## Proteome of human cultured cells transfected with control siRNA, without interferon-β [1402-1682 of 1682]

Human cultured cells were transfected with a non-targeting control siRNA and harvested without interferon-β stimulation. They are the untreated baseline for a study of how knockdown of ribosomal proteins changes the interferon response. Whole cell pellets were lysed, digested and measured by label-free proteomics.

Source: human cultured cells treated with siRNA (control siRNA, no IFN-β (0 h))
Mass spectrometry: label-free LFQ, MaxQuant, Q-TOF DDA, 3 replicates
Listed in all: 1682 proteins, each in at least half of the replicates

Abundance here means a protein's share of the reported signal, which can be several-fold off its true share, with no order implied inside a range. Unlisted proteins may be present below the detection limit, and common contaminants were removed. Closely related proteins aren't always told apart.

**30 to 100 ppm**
{"gene_name": "ABHD10", "protein_name": "Palmitoyl-protein thioesterase ABHD10, mitochondrial"}
{"gene_name": "ABRACL", "protein_name": "Costars family protein ABRACL"}
{"gene_name": "ACACA", "protein_name": "Acetyl-CoA carboxylase 1"}
{"gene_name": "ACADM", "protein_name": "Medium-chain specific acyl-CoA dehydrogenase, mitochondrial"}
{"gene_name": "ACADSB", "protein_name": "Short/branched chain specific acyl-CoA dehydrogenase, mitochondrial"}
{"gene_name": "ADPGK", "protein_name": "ADP-dependent glucokinase"}
{"gene_name": "ADSS2", "protein_name": "Adenylosuccinate synthetase isozyme 2"}
{"gene_name": "ANKFY1", "protein_name": "Rabankyrin-5"}
{"gene_name": "APEH", "protein_name": "Acylamino-acid-releasing enzyme"}
{"gene_name": "ASS1", "protein_name": "Argininosuccinate synthase"}
{"gene_name": "ATP13A1", "protein_name": "Endoplasmic reticulum transmembrane helix translocase"}
{"gene_name": "ATP5ME", "protein_name": "ATP synthase F(0) complex subunit e, mitochondrial"}
{"gene_name": "BCAM", "protein_name": "Basal cell adhesion molecule"}
{"gene_name": "CADM1", "protein_name": "Cell adhesion molecule 1"}
{"gene_name": "CASP7", "protein_name": "Caspase-7"}
{"gene_name": "CD81", "protein_name": "CD81 antigen"}
{"gene_name": "CDC5L", "protein_name": "Cell division cycle 5-like protein"}
{"gene_name": "CEBPB", "protein_name": "CCAAT/enhancer-binding protein beta"}
{"gene_name": "CENPV", "protein_name": "Centromere protein V"}
{"gene_name": "CHERP", "protein_name": "Calcium homeostasis endoplasmic reticulum protein"}
{"gene_name": "CHP1", "protein_name": "Calcineurin B homologous protein 1"}
{"gene_name": "CISD2", "protein_name": "CDGSH iron-sulfur domain-containing protein 2"}
{"gene_name": "CNBP", "protein_name": "CCHC-type zinc finger nucleic acid binding protein"}
{"gene_name": "CPNE1", "protein_name": "Copine-1"}
{"gene_name": "CPT1A", "protein_name": "Carnitine O-palmitoyltransferase 1, liver isoform"}
{"gene_name": "CSDE1", "protein_name": "Cold shock domain-containing protein E1"}
{"gene_name": "CSNK2A2", "protein_name": "Casein kinase II subunit alpha'"}
{"gene_name": "CUL1", "protein_name": "Cullin-1"}
{"gene_name": "CYFIP1/CYFIP2", "protein_name": "Cytoplasmic FMR1-interacting protein 1"}
{"gene_name": "DCBLD2", "protein_name": "Discoidin, CUB and LCCL domain-containing protein 2"}
{"gene_name": "DDX54", "protein_name": "ATP-dependent RNA helicase DDX54"}
{"gene_name": "DHCR7", "protein_name": "7-dehydrocholesterol reductase"}
{"gene_name": "DNPH1", "protein_name": "5-hydroxymethyl-dUMP N-hydrolase"}
{"gene_name": "DPP3", "protein_name": "Dipeptidyl peptidase 3"}
{"gene_name": "DYNC1LI1", "protein_name": "Cytoplasmic dynein 1 light intermediate chain 1"}
{"gene_name": "ECE1", "protein_name": "Endothelin-converting enzyme 1"}
{"gene_name": "EIF2B1", "protein_name": "Translation initiation factor eIF2B subunit alpha"}
{"gene_name": "ELAC2", "protein_name": "Zinc phosphodiesterase ELAC protein 2"}
{"gene_name": "EMC1", "protein_name": "ER membrane protein complex subunit 1"}
{"gene_name": "EPN1", "protein_name": "Epsin-1"}
{"gene_name": "ESF1", "protein_name": "ESF1 homolog"}
{"gene_name": "EXOC7", "protein_name": "Exocyst complex component 7"}
{"gene_name": "FAM136A", "protein_name": "Protein FAM136A"}
{"gene_name": "FAM98A", "protein_name": "Protein FAM98A"}
{"gene_name": "FLII", "protein_name": "Protein flightless-1 homolog"}
{"gene_name": "FLOT1", "protein_name": "Flotillin-1"}
{"gene_name": "GGH", "protein_name": "Gamma-glutamyl hydrolase"}
{"gene_name": "GMFB", "protein_name": "Glia maturation factor beta"}
{"gene_name": "GOLGA2", "protein_name": "Golgin subfamily A member 2"}
{"gene_name": "GPS1", "protein_name": "COP9 signalosome complex subunit 1"}
{"gene_name": "GSS", "protein_name": "Glutathione synthetase"}
{"gene_name": "HEATR1", "protein_name": "HEAT repeat-containing protein 1"}
{"gene_name": "HGS", "protein_name": "Hepatocyte growth factor-regulated tyrosine kinase substrate"}
{"gene_name": "HMGA2", "protein_name": "High mobility group protein HMGI-C"}
{"gene_name": "HPCAL1/HPCA", "protein_name": "Hippocalcin-like protein 1"}
{"gene_name": "HSD17B11", "protein_name": "Estradiol 17-beta-dehydrogenase 11"}
{"gene_name": "HSPBP1", "protein_name": "Hsp70-binding protein 1"}
{"gene_name": "IAH1", "protein_name": "Isoamyl acetate-hydrolyzing esterase 1 homolog"}
{"gene_name": "IFI35", "protein_name": "Interferon-induced 35 kDa protein"}
{"gene_name": "IGFBP1", "protein_name": "Insulin-like growth factor-binding protein 1"}
{"gene_name": "ILVBL", "protein_name": "2-hydroxyacyl-CoA lyase 2"}
{"gene_name": "IRF2BP2", "protein_name": "Interferon regulatory factor 2-binding protein 2"}
{"gene_name": "ITPA", "protein_name": "Inosine triphosphate pyrophosphatase"}
{"gene_name": "KIF2A", "protein_name": "Kinesin-like protein KIF2A"}
{"gene_name": "KLC1", "protein_name": "Kinesin light chain 1"}
{"gene_name": "KPNA1", "protein_name": "Importin subunit alpha-5"}
{"gene_name": "KPNA2", "protein_name": "Importin subunit alpha-1"}
{"gene_name": "LAMTOR1", "protein_name": "Ragulator complex protein LAMTOR1"}
{"gene_name": "LANCL1", "protein_name": "Glutathione S-transferase LANCL1"}
{"gene_name": "LRPAP1", "protein_name": "Alpha-2-macroglobulin receptor-associated protein"}
{"gene_name": "LRRFIP1", "protein_name": "Leucine-rich repeat flightless-interacting protein 1"}
{"gene_name": "LSM3", "protein_name": "U6 snRNA-associated Sm-like protein LSm3"}
{"gene_name": "MACF1", "protein_name": "Microtubule-actin cross-linking factor 1, isoforms 1/2/3/4/5"}
{"gene_name": "MAGED2", "protein_name": "Melanoma-associated antigen D2"}
{"gene_name": "MCCC2", "protein_name": "Methylcrotonoyl-CoA carboxylase beta chain, mitochondrial"}
{"gene_name": "MIA2", "protein_name": "Melanoma inhibitory activity protein 2"}
{"gene_name": "MPI", "protein_name": "Mannose-6-phosphate isomerase"}
{"gene_name": "MRC2", "protein_name": "C-type mannose receptor 2"}
{"gene_name": "MRPL14", "protein_name": "Large ribosomal subunit protein uL14m"}
{"gene_name": "MRPL17", "protein_name": "Large ribosomal subunit protein bL17m"}
{"gene_name": "MRPL37", "protein_name": "Large ribosomal subunit protein mL37"}
{"gene_name": "MRPL4", "protein_name": "Large ribosomal subunit protein uL4m"}
{"gene_name": "MRPL41", "protein_name": "Large ribosomal subunit protein mL41"}
{"gene_name": "MRPS2", "protein_name": "Small ribosomal subunit protein uS2m"}
{"gene_name": "MRPS23", "protein_name": "Small ribosomal subunit protein mS23"}
{"gene_name": "MRPS31", "protein_name": "Small ribosomal subunit protein mS31"}
{"gene_name": "MRPS9", "protein_name": "Small ribosomal subunit protein uS9m"}
{"gene_name": "MRTO4", "protein_name": "mRNA turnover protein 4 homolog"}
{"gene_name": "NAT10", "protein_name": "RNA cytidine acetyltransferase"}
{"gene_name": "NDUFA7", "protein_name": "NADH dehydrogenase [ubiquinone] 1 alpha subcomplex subunit 7"}
{"gene_name": "NHLRC2", "protein_name": "NHL repeat-containing protein 2"}
{"gene_name": "NIFK", "protein_name": "MKI67 FHA domain-interacting nucleolar phosphoprotein"}
{"gene_name": "NIT1", "protein_name": "Deaminated glutathione amidase"}
{"gene_name": "NNT", "protein_name": "NAD(P) transhydrogenase, mitochondrial"}
{"gene_name": "NOP10", "protein_name": "H/ACA ribonucleoprotein complex subunit 3"}
{"gene_name": "NOP16", "protein_name": "Nucleolar protein 16"}
{"gene_name": "NPC2", "protein_name": "NPC intracellular cholesterol transporter 2"}
{"gene_name": "NRAS", "protein_name": "GTPase NRas"}
{"gene_name": "NTPCR", "protein_name": "Cancer-related nucleoside-triphosphatase"}
{"gene_name": "NUDCD2", "protein_name": "NudC domain-containing protein 2"}
{"gene_name": "OAS2", "protein_name": "2'-5'-oligoadenylate synthase 2"}
{"gene_name": "OGFR", "protein_name": "Opioid growth factor receptor"}
{"gene_name": "PACSIN2", "protein_name": "Protein kinase C and casein kinase substrate in neurons protein 2"}
{"gene_name": "PAK2", "protein_name": "Serine/threonine-protein kinase PAK 2"}
{"gene_name": "PARN", "protein_name": "Poly(A)-specific ribonuclease PARN"}
{"gene_name": "PARP9", "protein_name": "Protein mono-ADP-ribosyltransferase PARP9"}
{"gene_name": "PBXIP1", "protein_name": "Pre-B-cell leukemia transcription factor-interacting protein 1"}
{"gene_name": "PDCD11", "protein_name": "Protein RRP5 homolog"}
{"gene_name": "PDXDC1", "protein_name": "Pyridoxal-dependent decarboxylase domain-containing protein 1"}
{"gene_name": "PFDN6", "protein_name": "Prefoldin subunit 6"}
{"gene_name": "PIGS", "protein_name": "GPI-anchor transamidase component PIGS"}
{"gene_name": "PITPNB", "protein_name": "Phosphatidylinositol transfer protein beta isoform"}
{"gene_name": "PLD3", "protein_name": "5'-3' exonuclease PLD3"}
{"gene_name": "PLS1", "protein_name": "Plastin-1"}
{"gene_name": "POLR2E", "protein_name": "DNA-directed RNA polymerases I, II, and III subunit RPABC1"}
{"gene_name": "PPP1R7", "protein_name": "Protein phosphatase 1 regulatory subunit 7"}
{"gene_name": "PSMD10", "protein_name": "26S proteasome non-ATPase regulatory subunit 10"}
{"gene_name": "PSPH", "protein_name": "Phosphoserine phosphatase"}
{"gene_name": "PTCD3", "protein_name": "Small ribosomal subunit protein mS39"}
{"gene_name": "PUM3", "protein_name": "Pumilio homolog 3"}
{"gene_name": "PYCR1", "protein_name": "Pyrroline-5-carboxylate reductase 1, mitochondrial"}
{"gene_name": "RAB27B", "protein_name": "Ras-related protein Rab-27B"}
{"gene_name": "RBM12", "protein_name": "RNA-binding protein 12"}
{"gene_name": "RBX1", "protein_name": "E3 ubiquitin-protein ligase RBX1"}
{"gene_name": "RCN2", "protein_name": "Reticulocalbin-2"}
{"gene_name": "REXO2", "protein_name": "Oligoribonuclease, mitochondrial"}
{"gene_name": "RHOG", "protein_name": "Rho-related GTP-binding protein RhoG"}
{"gene_name": "RPA2", "protein_name": "Replication protein A 32 kDa subunit"}
{"gene_name": "RPA3", "protein_name": "Replication protein A 14 kDa subunit"}
{"gene_name": "SAP18", "protein_name": "Histone deacetylase complex subunit SAP18"}
{"gene_name": "SCCPDH", "protein_name": "Saccharopine dehydrogenase-like oxidoreductase"}
{"gene_name": "SCO1", "protein_name": "Protein SCO1 homolog, mitochondrial"}
{"gene_name": "SHMT1", "protein_name": "Serine hydroxymethyltransferase, cytosolic"}
{"gene_name": "SHTN1", "protein_name": "Shootin-1"}
{"gene_name": "SLC25A12", "protein_name": "Electrogenic aspartate/glutamate antiporter SLC25A12, mitochondrial"}
{"gene_name": "SMC3", "protein_name": "Structural maintenance of chromosomes protein 3"}
{"gene_name": "SNRPF", "protein_name": "Small nuclear ribonucleoprotein F"}
{"gene_name": "SNX3", "protein_name": "Sorting nexin-3"}
{"gene_name": "SNX5", "protein_name": "Sorting nexin-5"}
{"gene_name": "SPINT2", "protein_name": "Kunitz-type protease inhibitor 2"}
{"gene_name": "SPPL2A", "protein_name": "Signal peptide peptidase-like 2A"}
{"gene_name": "SRRM1", "protein_name": "Serine/arginine repetitive matrix protein 1"}
{"gene_name": "STT3A", "protein_name": "Dolichyl-diphosphooligosaccharide--protein glycosyltransferase subunit STT3A"}
{"gene_name": "SULT1A3", "protein_name": "Sulfotransferase 1A3"}
{"gene_name": "SUPT5H", "protein_name": "Transcription elongation factor SPT5"}
{"gene_name": "TBCE", "protein_name": "Tubulin-specific chaperone E"}
{"gene_name": "TBL2", "protein_name": "Transducin beta-like protein 2"}
{"gene_name": "TES", "protein_name": "Testin"}
{"gene_name": "TESC", "protein_name": "Calcineurin B homologous protein 3"}
{"gene_name": "TIA1", "protein_name": "Cytotoxic granule associated RNA binding protein TIA1"}
{"gene_name": "TIGAR", "protein_name": "Fructose-2,6-bisphosphatase TIGAR"}
{"gene_name": "TM9SF2", "protein_name": "Transmembrane 9 superfamily member 2"}
{"gene_name": "TMCO1", "protein_name": "Calcium load-activated calcium channel"}
{"gene_name": "TPBG", "protein_name": "Trophoblast glycoprotein"}
{"gene_name": "TRIM16", "protein_name": "Tripartite motif-containing protein 16"}
{"gene_name": "TSG101", "protein_name": "Tumor susceptibility gene 101 protein"}
{"gene_name": "TUBB4A", "protein_name": "Tubulin beta-4A chain"}
{"gene_name": "UBE2K", "protein_name": "Ubiquitin-conjugating enzyme E2 K"}
{"gene_name": "UBFD1", "protein_name": "Ubiquitin domain-containing protein UBFD1"}
{"gene_name": "UBLCP1", "protein_name": "Ubiquitin-like domain-containing CTD phosphatase 1"}
{"gene_name": "USP10", "protein_name": "Ubiquitin carboxyl-terminal hydrolase 10"}
{"gene_name": "USP39", "protein_name": "Ubiquitin carboxyl-terminal hydrolase 39"}
{"gene_name": "VPS4A", "protein_name": "Vacuolar protein sorting-associated protein 4A"}
{"gene_name": "VTA1", "protein_name": "Vacuolar protein sorting-associated protein VTA1 homolog"}
{"gene_name": "WDR36", "protein_name": "WD repeat-containing protein 36"}
{"gene_name": "YLPM1", "protein_name": "YLP motif-containing protein 1"}
{"gene_name": "ZFR", "protein_name": "Zinc finger RNA-binding protein"}
{"gene_name": "ZNF207", "protein_name": "BUB3-interacting and GLEBS motif-containing protein ZNF207"}

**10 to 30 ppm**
{"gene_name": "ABCC2", "description": "ATP-binding cassette sub-family C member 2"}
{"gene_name": "ABCF1", "description": "ATP-binding cassette sub-family F member 1"}
{"gene_name": "ACSL1", "description": "Long-chain-fatty-acid--CoA ligase 1"}
{"gene_name": "ADA", "description": "Adenosine deaminase"}
{"gene_name": "ALDH16A1", "description": "Aldehyde dehydrogenase family 16 member A1"}
{"gene_name": "AP2A2", "description": "AP-2 complex subunit alpha-2"}
{"gene_name": "AP3D1", "description": "AP-3 complex subunit delta-1"}
{"gene_name": "AP3M1", "description": "AP-3 complex subunit mu-1"}
{"gene_name": "BCAS2", "description": "Pre-mRNA-splicing factor SPF27"}
{"gene_name": "BCCIP", "description": "BRCA2 and CDKN1A-interacting protein"}
{"gene_name": "BCL2L1", "description": "Bcl-2-like protein 1"}
{"gene_name": "CARM1", "description": "Histone-arginine methyltransferase CARM1"}
{"gene_name": "CDKN1B", "description": "Cyclin-dependent kinase inhibitor 1B"}
{"gene_name": "CDV3", "description": "Protein CDV3 homolog"}
{"gene_name": "CHCHD2/CHCHD2P9", "description": "Coiled-coil-helix-coiled-coil-helix domain-containing protein 2"}
{"gene_name": "CTNNBL1", "description": "Beta-catenin-like protein 1"}
{"gene_name": "CTSC", "description": "Dipeptidyl peptidase 1"}
{"gene_name": "CUL4B", "description": "Cullin-4B"}
{"gene_name": "DDX41", "description": "Probable ATP-dependent RNA helicase DDX41"}
{"gene_name": "DDX50", "description": "ATP-dependent RNA helicase DDX50"}
{"gene_name": "DNAJC10", "description": "DnaJ homolog subfamily C member 10"}
{"gene_name": "DNPEP", "description": "Aspartyl aminopeptidase"}
{"gene_name": "DRG1", "description": "Developmentally-regulated GTP-binding protein 1"}
{"gene_name": "DRG2", "description": "Developmentally-regulated GTP-binding protein 2"}
{"gene_name": "DYNLT1", "description": "Dynein light chain Tctex-type 1"}
{"gene_name": "EFL1", "description": "Elongation factor-like GTPase 1"}
{"gene_name": "EIF2B3", "description": "Translation initiation factor eIF2B subunit gamma"}
{"gene_name": "EMC7", "description": "Endoplasmic reticulum membrane protein complex subunit 7"}
{"gene_name": "ERAP1", "description": "Endoplasmic reticulum aminopeptidase 1"}
{"gene_name": "ERI3", "description": "ERI1 exoribonuclease 3"}
{"gene_name": "FADS2", "description": "Acyl-CoA 6-desaturase"}
{"gene_name": "GALNT7", "description": "N-acetylgalactosaminyltransferase 7"}
{"gene_name": "GMPPA", "description": "Mannose-1-phosphate guanylyltransferase regulatory subunit alpha"}
{"gene_name": "GNPNAT1", "description": "Glucosamine 6-phosphate N-acetyltransferase"}
{"gene_name": "GRAMD1A", "description": "Protein Aster-A"}
{"gene_name": "GRWD1", "description": "Glutamate-rich WD repeat-containing protein 1"}
{"gene_name": "GTF2F2", "description": "General transcription factor IIF subunit 2"}
{"gene_name": "GYG1", "description": "Glycogenin-1"}
{"gene_name": "HAGH", "description": "Hydroxyacylglutathione hydrolase, mitochondrial"}
{"gene_name": "HARS2", "description": "Histidine--tRNA ligase, mitochondrial"}
{"gene_name": "HDHD5", "description": "Haloacid dehalogenase-like hydrolase domain-containing 5"}
{"gene_name": "HEXA", "description": "Beta-hexosaminidase subunit alpha"}
{"gene_name": "HIBCH", "description": "3-hydroxyisobutyryl-CoA hydrolase, mitochondrial"}
{"gene_name": "HTRA2", "description": "Serine protease HTRA2, mitochondrial"}
{"gene_name": "IGBP1", "description": "Immunoglobulin-binding protein 1"}
{"gene_name": "ITGA6", "description": "Integrin alpha-6"}
{"gene_name": "ITGB4", "description": "Integrin beta-4"}
{"gene_name": "KPNA4", "description": "Importin subunit alpha-3"}
{"gene_name": "LAMC1", "description": "Laminin subunit gamma-1"}
{"gene_name": "LARP1", "description": "La-related protein 1"}
{"gene_name": "LARP4", "description": "La-related protein 4"}
{"gene_name": "LNPEP", "description": "Leucyl-cystinyl aminopeptidase"}
{"gene_name": "LPGAT1", "description": "Acyl-CoA:lysophosphatidylglycerol acyltransferase 1"}
{"gene_name": "LSM2", "description": "U6 snRNA-associated Sm-like protein LSm2"}
{"gene_name": "LUC7L", "description": "Putative RNA-binding protein Luc7-like 1"}
{"gene_name": "LXN", "description": "Latexin"}
{"gene_name": "LYPLAL1", "description": "Lysophospholipase-like protein 1"}
{"gene_name": "MRE11", "description": "Double-strand break repair protein MRE11"}
{"gene_name": "MRPL53", "description": "Large ribosomal subunit protein mL53"}
{"gene_name": "MRPS22", "description": "Small ribosomal subunit protein mS22"}
{"gene_name": "MRPS27", "description": "Small ribosomal subunit protein mS27"}
{"gene_name": "MRPS34", "description": "Small ribosomal subunit protein mS34"}
{"gene_name": "MTA2", "description": "Metastasis-associated protein MTA2"}
{"gene_name": "NAGK", "description": "N-acetyl-D-glucosamine kinase"}
{"gene_name": "NOL6", "description": "Nucleolar protein 6"}
{"gene_name": "NRDC", "description": "Nardilysin"}
{"gene_name": "NUP153", "description": "Nuclear pore complex protein Nup153"}
{"gene_name": "NUP50", "description": "Nuclear pore complex protein Nup50"}
{"gene_name": "PARP14", "description": "Protein mono-ADP-ribosyltransferase PARP14"}
{"gene_name": "PARP4", "description": "Protein mono-ADP-ribosyltransferase PARP4"}
{"gene_name": "PMM2", "description": "Phosphomannomutase 2"}
{"gene_name": "PMPCB", "description": "Mitochondrial-processing peptidase subunit beta"}
{"gene_name": "PMVK", "description": "Phosphomevalonate kinase"}
{"gene_name": "POLDIP2", "description": "Polymerase delta-interacting protein 2"}
{"gene_name": "POLR1C", "description": "DNA-directed RNA polymerases I and III subunit RPAC1"}
{"gene_name": "PPAT", "description": "Amidophosphoribosyltransferase"}
{"gene_name": "PRPF3", "description": "U4/U6 small nuclear ribonucleoprotein Prp3"}
{"gene_name": "PRPF31", "description": "U4/U6 small nuclear ribonucleoprotein Prp31"}
{"gene_name": "PRPF4", "description": "U4/U6 small nuclear ribonucleoprotein Prp4"}
{"gene_name": "PRXL2A", "description": "Peroxiredoxin-like 2A"}
{"gene_name": "PWP2", "description": "Periodic tryptophan protein 2 homolog"}
{"gene_name": "QSOX2", "description": "Sulfhydryl oxidase 2"}
{"gene_name": "RAB5A", "description": "Ras-related protein Rab-5A"}
{"gene_name": "RAVER1", "description": "Ribonucleoprotein PTB-binding 1"}
{"gene_name": "RBM47", "description": "RNA-binding protein 47"}
{"gene_name": "RDH10", "description": "Retinol dehydrogenase 10"}
{"gene_name": "RETSAT", "description": "All-trans-retinol 13,14-reductase"}
{"gene_name": "RPL7L1", "description": "Ribosomal protein uL30-like"}
{"gene_name": "RRAS", "description": "Ras-related protein R-Ras"}
{"gene_name": "RRP9", "description": "U3 small nucleolar RNA-interacting protein 2"}
{"gene_name": "SEC24A", "description": "Protein transport protein Sec24A"}
{"gene_name": "SEC63", "description": "Translocation protein SEC63 homolog"}
{"gene_name": "SLC12A2", "description": "Solute carrier family 12 member 2"}
{"gene_name": "SLC25A4", "description": "ADP/ATP translocase 1"}
{"gene_name": "SMARCE1", "description": "SWI/SNF-related matrix-associated actin-dependent regulator of chromatin subfamily E member 1"}
{"gene_name": "SNAP25", "description": "Synaptosomal-associated protein 25"}
{"gene_name": "SP100", "description": "Nuclear autoantigen Sp-100"}
{"gene_name": "STK24", "description": "Serine/threonine-protein kinase 24"}
{"gene_name": "SUPT6H", "description": "Transcription elongation factor SPT6"}
{"gene_name": "SUPV3L1", "description": "ATP-dependent RNA helicase SUPV3L1, mitochondrial"}
{"gene_name": "TIMM44", "description": "Mitochondrial import inner membrane translocase subunit TIM44"}
{"gene_name": "TKFC", "description": "Triokinase/FMN cyclase"}
{"gene_name": "TRIP12", "description": "E3 ubiquitin-protein ligase TRIP12"}
{"gene_name": "TRNT1", "description": "CCA tRNA nucleotidyltransferase 1, mitochondrial"}
{"gene_name": "TTLL12", "description": "Tubulin--tyrosine ligase-like protein 12"}
{"gene_name": "TUBG2/TUBG1", "description": "Tubulin gamma-2 chain"}
{"gene_name": "UMPS", "description": "Uridine 5'-monophosphate synthase"}
{"gene_name": "WASHC4", "description": "WASH complex subunit 4"}
{"gene_name": "XRCC1", "description": "DNA repair protein XRCC1"}
{"gene_name": "ZC3H15", "description": "Zinc finger CCCH domain-containing protein 15"}
{"gene_name": "ZC3H4", "description": "Zinc finger CCCH domain-containing protein 4"}
{"gene_name": "ZFPL1", "description": "Zinc finger protein-like 1"}

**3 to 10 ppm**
{"gene": "SETD3", "protein": "Actin-histidine N-methyltransferase"}